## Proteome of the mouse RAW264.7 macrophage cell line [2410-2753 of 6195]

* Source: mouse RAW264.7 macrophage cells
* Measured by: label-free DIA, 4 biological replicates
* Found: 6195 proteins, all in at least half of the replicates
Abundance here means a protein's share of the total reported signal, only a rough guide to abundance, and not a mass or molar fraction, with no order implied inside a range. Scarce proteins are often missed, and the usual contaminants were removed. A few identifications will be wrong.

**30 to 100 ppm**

* Abhd11
* Adam9
* Add1
* Arfgap1
* Armc6
* Atl3
* Atp5pf
* Atxn10
* Bckdk
* Birc6
* Brd2
* Brd4
* Ccdc6
* Cd72
* Cdk6
* Cep55
* Cert1
* Cggbp1
* Ciao2a
* Cmtr1
* Coasy
* Cog5
* Colec12
* Crk
* Ctdp1
* Cul3
* Def6
* Dhdh
* Elac2
* Emg1
* Eps15
* Eps15l1
* Eps8
* Ermp1
* Ero1b
* Fyttd1
* Gatd1
* Gbe1
* Gdi1
* Gmds
* Gna13
* Gnpnat1
* Golga2
* Golph3l
* Hax1
* Hdac2
* Hdhd2
* Hebp1
* Hexim1
* Hpgds
* Ilf2
* Iscu
* Kdm1a
* Kiaa2013
* Lamtor3
* Lsm3
* Luc7l3
* Lzic
* Macrod1
* Mak16
* Mccc2
* Mdp1
* Mgat2
* Mia2
* Mlkl
* Mpc1
* Mrpl11
* Mrpl16
* Mrpl18
* Mrpl19
* Mrpl37
* Mrpl40
* Mrpl48
* Mrps24
* Myo9b
* Nck1
* Ndufa11
* Nipsnap2
* Nisch
* Nol6
* Nup133
* Nvl
* Pbrm1
* Phf11
* Phrf1
* Pip4k2c
* Plrg1
* Pno1
* Poglut1
* Pola2
* Pold2
* Poldip2
* Ppa2
* Ppil2
* Ppp1r10
* Prim2
* Prmt3
* Pstpip1
* Ptgr3
* Ptms
* Pum2
* Pus7
* Pwp1
* Q80WR5 UPF0688 protein C1orf174 homolog
* Rab3gap1
* Rab3il1
* Rab5a
* Rasa4
* Rexo4
* Rhbdd1
* Rhot1
* Rnaseh2b
* Rnf40
* Rpap3
* Rpp25l
* Rras2
* Rrp1
* Rrp15
* Runx1
* Scrib
* Sec16a
* Sel1l
* Slc15a4
* Slc16a1
* Smap1
* Snrnp40
* Sntb2
* Spns1
* Sptan1
* Sptlc1
* Ssu72
* Stat5a/Stat5b
* Strn
* Strn3
* Stx12
* Supt4h1a/Supt4h1b
* Syngr1
* Tbcc
* Tbrg4
* Tgm2
* Tigar
* Tmem165
* Tmem230
* Tnpo3
* Tp53rkb
* Tpd52
* Tradd
* Trip12
* Trip13
* Txnip
* Tyms
* Ubxn4
* Uck2
* Uprt
* Uqcrh
* Vcpip1
* Vps18
* Vti1b
* Washc1
* Wdr5
* Wiz
* Wtap
* Xpot
* Zc3hc1
* Zfpl1
* Znf593
* Znf638

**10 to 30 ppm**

* Abcb1b/Abcb1a
* Acacb/Acaca
* Acox3
* Adam10
* Adam15
* Agap3
* Apip
* Appl1
* Araf
* Arl2
* Asf1a
* Atp6v0a1
* Atxn3
* Baz1a
* Bcas2
* Bnip1
* Cab39
* Cbr4
* Ccdc50
* Ccdc86
* Cd300a
* Cdc40
* Cep170
* Chaf1a
* Cnot2
* Coa3
* Csnk1a1
* Cstf2
* Ctr9
* Daglb
* Dctn4
* Dcxr
* Ddx20
* Dhx36
* Dis3l2
* Eci2
* Ecsit
* Edc3
* Eif3m
* Elf1
* Emc3
* Ergic1
* Esyt2
* Etv6
* Faim
* Fam210a
* Fcf1
* Fcho2
* Fech
* Fes
* Fkbp11
* Gfer
* Gmip
* Gmpr
* Gsk3a
* Hells
* Hibch
* Hook3
* Hpcal1
* Htatsf1
* Htra2
* Ifi35
* Ikzf1
* Ilvbl
* Ints12
* Irf2bpl
* Irf5
* Isg20l2
* Kiaa0513
* Kri1
* Lars2
* Las1l
* Lemd2
* Lnpk
* Lsg1
* Mad1l1
* Man1a2
* Mark2
* Mcu
* Med25
* Mipep
* Mmtag2
* Mpc2
* Mre11
* Mrpl12
* Mrps11
* Mtx2
* Myadm
* Myd88
* Naa35
* Nabp2
* Ncaph
* Ndufaf2
* Nek7
* Nelfe
* Nhlrc2
* Nln
* Noc4l
* Nr2c2ap
* Ntpcr
* Nubp1
* Nudt2
* Nup58
* Nup62
* Odr4
* Osbp
* Paf1
* Pak1ip1
* Papss1
* Pcyox1
* Pik3r1
* Pla2g15
* Polr1b
* Polr2l
* Pom121
* Ppm1a
* Ppm1h
* Ppwd1
* Prex1
* Prkar2a
* Prpsap1
* Pum1
* Rab11fip5
* Rab9a
* Ranbp10
* Rbbp9
* Rbm27
* Rbm47
* Rbm5
* Rbms1
* Ric8a
* Riok2
* Rpa3
* Rps19bp1
* Rwdd4
* Sars2
* Scly
* Sec24a
* Serf2
* Setd3
* Slc12a7
* Slc2a6
* Smndc1
* Snx17
* Spast
* Sqor
* Stx8
* Stxbp3
* Sympk
* Synj1
* Tbl2
* Tdrkh
* Thumpd3
* Tjp2
* Tmem106a
* Tmem11
* Tmem14c
* Tmem30a
* Tomm22
* Tp53bp1
* Trappc13
* Trmt112
* Trmt6
* Ube2d3
* Unc93b1
* Usp10
* Utp20
* Utp25
* Vamp7
* Vps26c
* Vps36
* Vps51
* Washc4
* Wdhd1
* Wnk1
* Ythdc1
* Zfr